== Cer 40:1;O2 ==

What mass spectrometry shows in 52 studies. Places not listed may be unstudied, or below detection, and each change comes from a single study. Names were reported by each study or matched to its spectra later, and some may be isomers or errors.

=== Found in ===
- blood plasma (Homo sapiens)  7 studies
- cerebral cortex (Mus musculus)  3 studies
- blood plasma (Rattus norvegicus)  3 studies
- subcutaneous adipose tissue (Homo sapiens)  2 studies
- visceral adipose tissue (Homo sapiens)  2 studies
- blood serum (Homo sapiens)  2 studies
- peritoneal macrophages (Mus musculus)  2 studies
- bone marrow-derived macrophages (Mus musculus)  2 studies
- basal ganglia (Mus musculus)  2 studies
- cerebellum (Mus musculus)  2 studies
- hippocampus (Mus musculus)  2 studies
- hypothalamus (Mus musculus)  2 studies
- medulla (Mus musculus)  2 studies
- midbrain (Mus musculus)  2 studies
- olfactory bulb (Mus musculus)  2 studies
- pons (Mus musculus)  2 studies
- thalamus (Mus musculus)  2 studies
- uterine flush (Bos taurus)  1 study
- follicular fluid (Bos taurus)  1 study
- duodenum (Canis lupus familiaris)  1 study
- ileum (Canis lupus familiaris)  1 study
- colon (Canis lupus familiaris)  1 study
- rectum (Canis lupus familiaris)  1 study
- skeletal muscle (Danio rerio)  1 study
- fruit (Fragaria x ananassa)  1 study
- MDA-MB-468 cells (Homo sapiens)  1 study
- adipocytes (Homo sapiens)  1 study
- SKOV3IP1 cells (Homo sapiens)  1 study
- urine (Homo sapiens)  1 study
- kidney (Homo sapiens)  1 study
- bronchoalveolar lavage fluid (Homo sapiens)  1 study
- K562 cells (Homo sapiens)  1 study
- tongue (Homo sapiens)  1 study
- jejunum lumen (Homo sapiens)  1 study
- liver (Homo sapiens)  1 study
- BE(2) cells (Homo sapiens)  1 study
- CHLA-122 cells (Homo sapiens)  1 study
- CHLA-15 cells (Homo sapiens)  1 study
- HCT116 cells (Homo sapiens)  1 study
- umbilical cord blood plasma (Homo sapiens)  1 study
- cord blood plasma (Homo sapiens)  1 study
- intestinal lumen (Homo sapiens)  1 study
- stool (Homo sapiens)  1 study
- MIA PaCa-2 cells (Homo sapiens)  1 study
- frontal cortex (Homo sapiens)  1 study
- RCC4 cells (Homo sapiens)  1 study
- fruit (Malus domestica)  1 study
- juvenile whole animal (Metacarcinus magister)  1 study
- cecal contents (Mus musculus)  1 study
- proximal small intestine (Mus musculus)  1 study
- distal small intestine (Mus musculus)  1 study
- gastric antrum (Mus musculus)  1 study
- gastric corpus (Mus musculus)  1 study
- blood plasma (Mus musculus)  1 study
- lung airways (Mus musculus)  1 study
- blood serum (Mus musculus)  1 study
- blood serum (Mus musculus with Toxoplasma gondii)  1 study
- heart (Mus musculus)  1 study
- liver (Mus musculus)  1 study
- feces (Mus musculus)  1 study
- leaf (Ocimum basilicum)  1 study
- blood serum (Rattus norvegicus)  1 study
- heart (Rattus norvegicus)  1 study
- kidney (Rattus norvegicus)  1 study
- lung (Rattus norvegicus)  1 study
- liver (Rattus norvegicus)  1 study
- brown adipose tissue (Rattus norvegicus)  1 study
- cultured cells (Trypanosoma brucei brucei)  1 study
- optic tectum (Xenopus laevis)  1 study

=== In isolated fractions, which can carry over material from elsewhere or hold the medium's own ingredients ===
- culture medium (Cricetulus griseus)  1 study
- blood plasma, HDL (Homo sapiens)  1 study
- frontal cortex, extracellular vesicles (Homo sapiens)  1 study
- gastric antrum, isolated glands (Mus musculus)  1 study
- gastric corpus, isolated glands (Mus musculus)  1 study

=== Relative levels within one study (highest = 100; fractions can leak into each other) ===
- Mus musculus: hypothalamus 100, olfactory bulb 91, hippocampus 68, cerebral cortex 67, down to medulla 31

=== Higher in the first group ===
- specific-pathogen-free microbiota vs germ-free [feces of adult C57BL/6 mice]: 5.8x (n=6)
- outer layer of 3D spheroid vs 2D monolayer [human HCT 116 colon carcinoma cells]: 4.2x (n=4)
- 1000 nM methotrexate (24 h) vs vehicle [human K562 cells]: 1.6x (n=10)
- 370 µM homocysteine for 8 h vs 100 µM methionine at 0 h [human MDA-MB-468 breast cancer cells]: 1.6x (n=3)
- 370 µM homocysteine for 24 h vs 100 µM methionine at 0 h [human MDA-MB-468 breast cancer cells]: 2x (n=4)
- 370 µM homocysteine for 48 h vs 100 µM methionine at 0 h [human MDA-MB-468 breast cancer cells]: 1.9x (n=4)
- oral squamous cell carcinoma vs healthy contralateral tongue tissue [tongue epithelial tissue of oral cancer patients]: 2.2x (n=10)

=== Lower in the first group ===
- Toxoplasma gondii infection (9 weeks) vs uninfected [serum of adult male C57BL/6 mice]: 1.6x (n=8)

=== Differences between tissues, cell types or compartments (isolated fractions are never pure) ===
- bone marrow-derived macrophages vs resident peritoneal macrophages [Mus musculus]: 4.1x higher (n=6)
- bone marrow-derived macrophages vs resident peritoneal macrophages [Mus musculus]: 5.5x higher (n=6)
- cerebellum vs cerebral cortex [brain regions of 92-week-old wild-type C57BL/6N mice]: 2.6x lower (n=16)
- cord blood vs first trimester maternal plasma [Homo sapiens]: 2.2x lower (n=44)